Pseudomonas putida PP_2305 (PNPLA domain-containing protein)

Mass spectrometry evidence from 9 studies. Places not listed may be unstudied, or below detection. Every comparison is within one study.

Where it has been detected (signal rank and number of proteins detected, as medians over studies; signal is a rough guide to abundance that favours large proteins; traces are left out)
• cultured cells  #1200 of 2000 (9 studies, middle half 1000 to 1300)

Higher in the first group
• fleQ deletion vs parent strain [engineered Pseudomonas putida KT2440 strain 2162 cells]: 3.7x (n=4)
• 24 h vs 8 h in deepwell plates [Pseudomonas putida KT2440 engineered strain 2595]: 2.3x (n=3)
• 48 h vs 8 h in deepwell plates [Pseudomonas putida KT2440 engineered strain 2595]: 3.9x (n=3)
• 48 h vs 8 h in tubes [Pseudomonas putida KT2440 engineered strain 2595]: 3.9x (n=3)
• CRISPRi PP_0368+PP_0751+PP_0812+PP_0815 vs control strain [Pseudomonas putida KT2440 CRISPRi strains engineered for isoprenol production]: 1.8x (n=3)
• CRISPRi PP_0751+PP_0815+PP_4189 vs control strain [Pseudomonas putida KT2440 CRISPRi strains engineered for isoprenol production]: 1.7x (n=3)
• CRISPRi PP_0813+PP_0814+PP_0815 vs control strain [Pseudomonas putida KT2440 CRISPRi strains engineered for isoprenol production]: 1.7x (n=3)
• CRISPRi PP_0814+PP_0815+PP_1506 vs control strain [Pseudomonas putida KT2440 CRISPRi strains engineered for isoprenol production]: 1.7x (n=3)